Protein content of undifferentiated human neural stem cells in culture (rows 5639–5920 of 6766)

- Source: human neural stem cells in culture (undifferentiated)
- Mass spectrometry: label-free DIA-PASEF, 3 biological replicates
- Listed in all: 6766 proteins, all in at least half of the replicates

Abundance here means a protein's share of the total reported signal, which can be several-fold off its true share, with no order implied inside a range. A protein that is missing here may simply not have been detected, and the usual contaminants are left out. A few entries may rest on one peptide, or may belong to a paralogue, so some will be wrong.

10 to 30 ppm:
AACS (Acetoacetyl-CoA synthetase) [Q86V21]; ABL2 (Tyrosine-protein kinase ABL2) [P42684]; ABTB3 (Ankyrin repeat- and BTB/POZ domain-containing protein 3) [A6QL63]; AP5S1 (AP-5 complex subunit sigma-1) [Q9NUS5]; AP5Z1 (AP-5 complex subunit zeta-1) [O43299]; APBA1 (Amyloid-beta A4 precursor protein-binding family A member 1) [Q02410]; ARHGEF10 (Rho guanine nucleotide exchange factor 10) [O15013]; ATAD5 (ATPase family AAA domain-containing protein 5) [Q96QE3]; BAZ2B (Bromodomain adjacent to zinc finger domain protein 2B) [Q9UIF8]; BDP1 (Transcription factor TFIIIB component B'' homolog) [A6H8Y1]; BMPR1A (Bone morphogenetic protein receptor type-1A) [P36894]; CA8 (Carbonic anhydrase-related protein) [P35219]; CAMSAP3 (Calmodulin-regulated spectrin-associated protein 3) [Q9P1Y5]; CDK5RAP2 (CDK5 regulatory subunit-associated protein 2) [Q96SN8]; CDKN1B (Cyclin-dependent kinase inhibitor 1B) [P46527]; CELSR1 (Cadherin EGF LAG seven-pass G-type receptor 1) [Q9NYQ6]; CLK3 (Dual specificity protein kinase CLK3) [P49761]; COA1 (Cytochrome c oxidase assembly factor 1 homolog) [Q9GZY4]; COG3 (Conserved oligomeric Golgi complex subunit 3) [Q96JB2]; COX6C (Cytochrome c oxidase subunit 6C) [P09669]; CYBC1 (Cytochrome b-245 chaperone 1) [Q9BQA9]; DAPK3 (Death-associated protein kinase 3) [O43293]; DHRSX (Polyprenol dehydrogenase) [Q8N5I4]; E2F3 (Transcription factor E2F3) [O00716]; EPB41L3 (Band 4.1-like protein 3) [Q9Y2J2].
ETNK1 (Ethanolamine kinase 1) [Q9HBU6]; FAM91A1 (Protein FAM91A1) [Q658Y4]; FBXL20 (F-box/LRR-repeat protein 20) [Q96IG2]; FZD2 (Frizzled-2) [Q14332]; GEMIN7 (Gem-associated protein 7) [Q9H840]; GGA2 (ADP-ribosylation factor-binding protein GGA2) [Q9UJY4]; GIT2 (ARF GTPase-activating protein GIT2) [Q14161]; HDAC7 (Histone deacetylase 7) [Q8WUI4]; HDAC8 (Histone deacetylase 8) [Q9BY41]; HMGN5 (High mobility group nucleosome-binding domain-containing protein 5) [P82970]; HPS6 (BLOC-2 complex member HPS6) [Q86YV9]; HS1BP3 (HCLS1-binding protein 3) [Q53T59]; IGFBP5 (Insulin-like growth factor-binding protein 5) [P24593]; IQCB1 (IQ calmodulin-binding motif-containing protein 1) [Q15051]; KIAA0930 (Uncharacterized protein KIAA0930) [Q6ICG6]; KLHL26 (Kelch-like protein 26) [Q53HC5]; LAMP5 (Lysosome-associated membrane glycoprotein 5) [Q9UJQ1]; LIMD1 (LIM domain-containing protein 1) [Q9UGP4]; LOXL3 (Lysyl oxidase homolog 3) [P58215]; LTBP1 (Latent-transforming growth factor beta-binding protein 1) [Q14766]; LYSMD1 (LysM and putative peptidoglycan-binding domain-containing protein 1) [Q96S90]; MAN1B1 (Endoplasmic reticulum mannosyl-oligosaccharide 1,2-alpha-mannosidase) [Q9UKM7]; MAPK7 (Mitogen-activated protein kinase 7) [Q13164]; MDP1 (Magnesium-dependent phosphatase 1) [Q86V88]; MIER1 (Mesoderm induction early response protein 1) [Q8N108].
MLF2 (Myeloid leukemia factor 2) [Q15773]; MRPS14 (Small ribosomal subunit protein uS14m) [O60783]; NAA38 (N-alpha-acetyltransferase 38, NatC auxiliary subunit) [Q9BRA0]; NUDT12 (NAD-capped RNA hydrolase NUDT12) [Q9BQG2]; PAPOLG (Poly(A) polymerase gamma) [Q9BWT3]; PARP2 (Poly [ADP-ribose] polymerase 2) [Q9UGN5]; PDLIM3 (PDZ and LIM domain protein 3) [Q53GG5]; PLEKHA8 (Pleckstrin homology domain-containing family A member 8) [Q96JA3]; PMF1 (Polyamine-modulated factor 1) [Q6P1K2]; POLR2K (DNA-directed RNA polymerases I, II, and III subunit RPABC4) [P53803]; POU3F4 (POU domain, class 3, transcription factor 4) [P49335]; PPP1R12C (Protein phosphatase 1 regulatory subunit 12C) [Q9BZL4]; PPP2R5A (Serine/threonine-protein phosphatase 2A 56 kDa regulatory subunit alpha isoform) [Q15172]; PRDM10 (PR domain zinc finger protein 10) [Q9NQV6]; PYGM (Glycogen phosphorylase, muscle form) [P11217]; RAB40C (Ras-related protein Rab-40C) [Q96S21]; RALGAPA1 (Ral GTPase-activating protein subunit alpha-1) [Q6GYQ0]; SANBR (SANT and BTB domain regulator of class switch recombination) [Q6NSI8]; SENP7 (Sentrin-specific protease 7) [Q9BQF6]; SLC22A17 (Solute carrier family 22 member 17) [Q8WUG5]; SLC30A5 (Proton-coupled zinc antiporter SLC30A5) [Q8TAD4]; SLC4A7 (Sodium bicarbonate cotransporter 3) [Q9Y6M7]; SPR (Sepiapterin reductase) [P35270]; STK38L (Serine/threonine-protein kinase 38-like) [Q9Y2H1]; TMEM41B (Transmembrane protein 41B) [Q5BJD5].
TRIM26 (Tripartite motif-containing protein 26) [Q12899]; TSC1 (Hamartin) [Q92574]; TSEN15 (tRNA-splicing endonuclease subunit Sen15) [Q8WW01]; ULK3 (Serine/threonine-protein kinase ULK3) [Q6PHR2]; WNK2 (Serine/threonine-protein kinase WNK2) [Q9Y3S1]; YOD1 (Ubiquitin thioesterase OTU1) [Q5VVQ6]; ZBTB14 (Zinc finger and BTB domain-containing protein 14) [O43829]; ZBTB9 (Zinc finger and BTB domain-containing protein 9) [Q96C00]; ZNF644 (Zinc finger protein 644) [Q9H582].

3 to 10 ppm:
AADAT (Kynurenine/alpha-aminoadipate aminotransferase, mitochondrial) [Q8N5Z0]; ABCC4 (ATP-binding cassette sub-family C member 4) [O15439]; ACVR2A (Activin receptor type-2A) [P27037]; ADH1B (All-trans-retinol dehydrogenase [NAD(+)] ADH1B) [P00325]; ALK (ALK tyrosine kinase receptor) [Q9UM73]; ALKBH7 (Alpha-ketoglutarate-dependent dioxygenase alkB homolog 7, mitochondrial) [Q9BT30]; ANAPC13 (Anaphase-promoting complex subunit 13) [Q9BS18]; ANGPTL2 (Angiopoietin-related protein 2) [Q9UKU9]; ANK1 (Ankyrin-1) [P16157]; ANKRD13A (Ankyrin repeat domain-containing protein 13A) [Q8IZ07]; ANLN (Anillin) [Q9NQW6].
ANXA4 (Annexin A4) [P09525]; AP5B1 (AP-5 complex subunit beta-1) [Q2VPB7]; APC2 (Adenomatous polyposis coli protein 2) [O95996]; APOBEC3B (DNA dC->dU-editing enzyme APOBEC-3B) [Q9UH17]; ARFRP1 (ADP-ribosylation factor-related protein 1) [Q13795]; ASAP2 (Arf-GAP with SH3 domain, ANK repeat and PH domain-containing protein 2) [O43150]; ATL3 (Atlastin-3) [Q6DD88]; ATP6V0C (V-type proton ATPase 16 kDa proteolipid subunit c) [P27449]; ATP7A (Copper-transporting ATPase 1) [Q04656]; ATR (Serine/threonine-protein kinase ATR) [Q13535]; BACH2 (Transcription regulator protein BACH2) [Q9BYV9].
BICRA (BRD4-interacting chromatin-remodeling complex-associated protein) [Q9NZM4]; BIN3 (Bridging integrator 3) [Q9NQY0]; BLOC1S2 (Biogenesis of lysosome-related organelles complex 1 subunit 2) [Q6QNY1]; BRD9 (Bromodomain-containing protein 9) [Q9H8M2]; BRMS1L (Breast cancer metastasis-suppressor 1-like protein) [Q5PSV4]; BUB1 (Mitotic checkpoint serine/threonine-protein kinase BUB1) [O43683]; C18orf32 (UPF0729 protein C18orf32) [Q8TCD1]; CACNB1 (Voltage-dependent L-type calcium channel subunit beta-1) [Q02641]; CASKIN2 (Caskin-2) [Q8WXE0]; CBLL1 (E3 ubiquitin-protein ligase Hakai) [Q75N03]; CCDC73 (Coiled-coil domain-containing protein 73) [Q6ZRK6].
CDH11 (Cadherin-11) [P55287]; CEP170B (Centrosomal protein of 170 kDa protein B) [Q9Y4F5]; CEP55 (Centrosomal protein of 55 kDa) [Q53EZ4]; CINP (Cyclin-dependent kinase 2-interacting protein) [Q9BW66]; CKS2 (Cyclin-dependent kinases regulatory subunit 2) [P33552]; CLSTN3 (Calsyntenin-3) [Q9BQT9]; COX11 (Cytochrome c oxidase assembly protein COX11, mitochondrial) [Q9Y6N1]; CPE (Carboxypeptidase E) [P16870]; CTSL (Procathepsin L) [P07711]; D2HGDH (D-2-hydroxyglutarate dehydrogenase, mitochondrial) [Q8N465]; DCUN1D3 (DCN1-like protein 3) [Q8IWE4].
DDX3Y (ATP-dependent RNA helicase DDX3Y) [O15523]; DIP2A (Disco-interacting protein 2 homolog A) [Q14689]; DLL3 (Delta-like protein 3) [Q9NYJ7]; DNER (Delta and Notch-like epidermal growth factor-related receptor) [Q8NFT8]; DNHD1 (Dynein heavy chain domain-containing protein 1) [Q96M86]; DOLK (Dolichol kinase) [Q9UPQ8]; DYM (Dymeclin) [Q7RTS9]; EAPP (E2F-associated phosphoprotein) [Q56P03]; ENOSF1 (Mitochondrial enolase superfamily member 1) [Q7L5Y1]; ENPP2 (Autotaxin) [Q13822]; EPC2 (Enhancer of polycomb homolog 2) [Q52LR7].
ERCC4 (DNA repair endonuclease XPF) [Q92889]; EXT2 (Exostosin-2) [Q93063]; FAAP100 (Fanconi anemia core complex-associated protein 100) [Q0VG06]; FAM120C (Constitutive coactivator of PPAR-gamma-like protein 2) [Q9NX05]; FARP1 (FERM, ARHGEF and pleckstrin domain-containing protein 1) [Q9Y4F1]; FGF2 (Fibroblast growth factor 2) [P09038]; FHOD1 (FH1/FH2 domain-containing protein 1) [Q9Y613]; FIGNL1 (Fidgetin-like protein 1) [Q6PIW4]; FRMD5 (FERM domain-containing protein 5) [Q7Z6J6]; FSD1L (FSD1-like protein) [Q9BXM9]; GCC2 (GRIP and coiled-coil domain-containing protein 2) [Q8IWJ2].
GDAP2 (Ganglioside-induced differentiation-associated protein 2) [Q9NXN4]; GON7 (EKC/KEOPS complex subunit GON7) [Q9BXV9]; GRM3 (Metabotropic glutamate receptor 3) [Q14832]; GTF3C6 (General transcription factor 3C polypeptide 6) [Q969F1]; GTPBP8 (GTP-binding protein 8) [Q8N3Z3]; HEATR5B (HEAT repeat-containing protein 5B) [Q9P2D3]; HID1 (Protein HID1) [Q8IV36]; HSPG2 (Basement membrane-specific heparan sulfate proteoglycan core protein) [P98160]; IDS (Iduronate 2-sulfatase) [P22304]; IFT81 (Intraflagellar transport protein 81 homolog) [Q8WYA0]; IKBKB (Inhibitor of nuclear factor kappa-B kinase subunit beta) [O14920].
ING5 (Inhibitor of growth protein 5) [Q8WYH8]; INPP1 (Inositol polyphosphate 1-phosphatase) [P49441]; JAK1 (Tyrosine-protein kinase JAK1) [P23458]; KANSL1 (KAT8 regulatory NSL complex subunit 1) [Q7Z3B3]; KANSL2 (KAT8 regulatory NSL complex subunit 2) [Q9H9L4]; KATNA1 (Katanin p60 ATPase-containing subunit A1) [O75449]; KATNB1 (Katanin p80 WD40 repeat-containing subunit B1) [Q9BVA0]; KBTBD7 (Kelch repeat and BTB domain-containing protein 7) [Q8WVZ9]; KIAA1143 (Uncharacterized protein KIAA1143) [Q96AT1]; KIF14 (Kinesin-like protein KIF14) [Q15058]; KLF13 (Krueppel-like factor 13) [Q9Y2Y9].
KLHL22 (Kelch-like protein 22) [Q53GT1]; LETMD1 (LETM1 domain-containing protein 1) [Q6P1Q0]; LIPE (Hormone-sensitive lipase) [Q05469]; LMBRD1 (Lysosomal cobalamin transport escort protein LMBD1) [Q9NUN5]; LPGAT1 (Acyl-CoA:lysophosphatidylglycerol acyltransferase 1) [Q92604]; LRATD2 (Protein LRATD2) [Q96KN1]; MAST1 (Microtubule-associated serine/threonine-protein kinase 1) [Q9Y2H9]; MED27 (Mediator of RNA polymerase II transcription subunit 27) [Q6P2C8]; MED7 (Mediator of RNA polymerase II transcription subunit 7) [O43513]; MEX3C (RNA-binding E3 ubiquitin-protein ligase MEX3C) [Q5U5Q3]; MOB2 (MOB kinase activator 2) [Q70IA6].
MSANTD4 (Myb/SANT-like DNA-binding domain-containing protein 4) [Q8NCY6]; MTIF3 (Translation initiation factor IF-3, mitochondrial) [Q9H2K0]; MTMR3 (Phosphatidylinositol-3,5-bisphosphate 3-phosphatase MTMR3) [Q13615]; MYCBP2 (E3 ubiquitin-protein ligase MYCBP2) [O75592]; NCOA2 (Nuclear receptor coactivator 2) [Q15596]; NEPRO (Nucleolus and neural progenitor protein) [Q6NW34]; NHLRC3 (NHL repeat-containing protein 3) [Q5JS37]; NLGN3 (Neuroligin-3) [Q9NZ94]; NR2F6 (Nuclear receptor subfamily 2 group F member 6) [P10588]; NSMCE1 (Non-structural maintenance of chromosomes element 1 homolog) [Q8WV22]; NUBPL (Iron-sulfur cluster transfer protein NUBPL) [Q8TB37].
OIP5 (Protein Mis18-beta) [O43482]; OSBPL5 (Oxysterol-binding protein-related protein 5) [Q9H0X9]; PACC1 (Proton-activated chloride channel) [Q9H813]; PCGF2 (Polycomb group RING finger protein 2) [P35227]; PCNT (Pericentrin) [O95613]; PHC1 (Polyhomeotic-like protein 1) [P78364]; PHETA1 (Sesquipedalian-1) [Q8N4B1]; PIGBOS1 (Protein PIGBOS1) [A0A0B4J2F0]; PIK3AP1 (Phosphoinositide 3-kinase adapter protein 1) [Q6ZUJ8]; PKIG (cAMP-dependent protein kinase inhibitor gamma) [Q9Y2B9]; PLCH1 (1-phosphatidylinositol 4,5-bisphosphate phosphodiesterase eta-1) [Q4KWH8].
PLEKHG2 (Pleckstrin homology domain-containing family G member 2) [Q9H7P9]; PLTP (Phospholipid transfer protein) [P55058]; POMGNT2 (Protein O-linked-mannose beta-1,4-N-acetylglucosaminyltransferase 2) [Q8NAT1]; POSTN (Periostin) [Q15063]; PRDM8 (PR domain zinc finger protein 8) [Q9NQV8]; PRKRIP1 (PRKR-interacting protein 1) [Q9H875]; PRMT7 (Protein arginine N-methyltransferase 7) [Q9NVM4]; PRR12 (Proline-rich protein 12) [Q9ULL5]; PRXL2B (Prostamide/prostaglandin F synthase) [Q8TBF2]; PSMG4 (Proteasome assembly chaperone 4) [Q5JS54]; PTGIS (Prostacyclin synthase) [Q16647].
QSER1 (Glutamine and serine-rich protein 1) [Q2KHR3]; R3HDM1 (R3H domain-containing protein 1) [Q15032]; RABAC1 (Prenylated Rab acceptor protein 1) [Q9UI14]; RFLNB (Refilin-B) [Q8N5W9]; RNF113A (E3 ubiquitin-protein ligase RNF113A) [O15541]; RNF130 (E3 ubiquitin-protein ligase RNF130) [Q86XS8]; RPAP2 (Putative RNA polymerase II subunit B1 CTD phosphatase RPAP2) [Q8IXW5]; RPL39/RPL39P5 (Large ribosomal subunit protein eL39) [P62891]; RPP40 (Ribonuclease P protein subunit p40) [O75818]; S100A16 (Protein S100-A16) [Q96FQ6]; SASH1 (SAM and SH3 domain-containing protein 1) [O94885].
SEMA4C (Semaphorin-4C) [Q9C0C4]; SERINC3 (Serine incorporator 3) [Q13530]; SH2D3C (SH2 domain-containing protein 3C) [Q8N5H7]; SH3BGRL2 (SH3 domain-binding glutamic acid-rich-like protein 2) [Q9UJC5]; SHC1 (SHC-transforming protein 1) [P29353]; SLC17A5 (Sialin) [Q9NRA2]; SLC25A21 (Mitochondrial 2-oxodicarboxylate carrier) [Q9BQT8]; SLC35B1 (Solute carrier family 35 member B1) [P78383]; SLC38A1 (Sodium-coupled neutral amino acid symporter 1) [Q9H2H9]; SLC4A8 (Electroneutral sodium bicarbonate exchanger 1) [Q2Y0W8]; SLC6A9 (Sodium- and chloride-dependent glycine transporter 1) [P48067].
SLIT1 (Slit homolog 1 protein) [O75093]; SLIT2 (Slit homolog 2 protein) [O94813]; SMO (Protein smoothened) [Q99835]; SMPDL3A (Cyclic GMP-AMP phosphodiesterase SMPDL3A) [Q92484]; SPAG5 (Sperm-associated antigen 5) [Q96R06]; SPG11 (Spatacsin) [Q96JI7]; STK11IP (Serine/threonine-protein kinase 11-interacting protein) [Q8N1F8]; STMN3 (Stathmin-3) [Q9NZ72]; STX1B (Syntaxin-1B) [P61266]; SUCO (SUN domain-containing ossification factor) [Q9UBS9]; SULF2 (Extracellular sulfatase Sulf-2) [Q8IWU5].
SYNJ2 (Synaptojanin-2) [O15056]; TBC1D7 (TBC1 domain family member 7) [Q9P0N9]; TCTN2 (Tectonic-2) [Q96GX1]; TFPI2 (Tissue factor pathway inhibitor 2) [P48307]; TGFB1 (Transforming growth factor beta-1 proprotein) [P01137]; TGFBRAP1 (Transforming growth factor-beta receptor-associated protein 1) [Q8WUH2]; THTPA (Thiamine-triphosphatase) [Q9BU02]; TMCC1 (Transmembrane and coiled-coil domains protein 1) [O94876]; TMED3 (Transmembrane emp24 domain-containing protein 3) [Q9Y3Q3]; TMEM131L (Transmembrane protein 131-like) [A2VDJ0]; TOR1B (Torsin-1B) [O14657].
TPGS1 (Tubulin polyglutamylase complex subunit 1) [Q6ZTW0]; TRAF3 (TNF receptor-associated factor 3) [Q13114]; TRAFD1 (TRAF-type zinc finger domain-containing protein 1) [O14545]; TRIM32 (E3 ubiquitin-protein ligase TRIM32) [Q13049]; TRIP11 (Thyroid receptor-interacting protein 11) [Q15643]; TWSG1 (Twisted gastrulation protein homolog 1) [Q9GZX9]; UBR2 (E3 ubiquitin-protein ligase UBR2) [Q8IWV8]; UBR3 (E3 ubiquitin-protein ligase UBR3) [Q6ZT12]; USP34 (Ubiquitin carboxyl-terminal hydrolase 34) [Q70CQ2]; WDFY4 (WD repeat- and FYVE domain-containing protein 4) [Q6ZS81]; WDR45 (WD repeat domain phosphoinositide-interacting protein 4) [Q9Y484].
ZBTB21 (Zinc finger and BTB domain-containing protein 21) [Q9ULJ3]; ZBTB43 (Zinc finger and BTB domain-containing protein 43) [O43298]; ZC3H18 (Zinc finger CCCH domain-containing protein 18) [Q86VM9]; ZCCHC9 (Zinc finger CCHC domain-containing protein 9) [Q8N567]; ZDHHC3 (Palmitoyltransferase ZDHHC3) [Q9NYG2]; ZFP91 (E3 ubiquitin-protein ligase ZFP91) [Q96JP5]; ZNF316 (Zinc finger protein 316) [A6NFI3]; ZNF511 (Zinc finger protein 511) [Q8NB15]; ZNF587 (Zinc finger protein 587) [Q96SQ5]; ZNF777 (Zinc finger protein 777) [Q9ULD5]; ZNF830 (Zinc finger protein 830) [Q96NB3].